Cavia porcellus Annexin (ANXA5)

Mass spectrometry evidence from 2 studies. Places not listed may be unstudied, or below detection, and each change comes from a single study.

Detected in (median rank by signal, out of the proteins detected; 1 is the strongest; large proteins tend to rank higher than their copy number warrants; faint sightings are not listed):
- sclera	#38 of 6100 (1 study)
- cochlea	#36 of 1300 (1 study)
- choroid	#130 of 6700 (1 study)
- retina	#1000 of 6600 (1 study)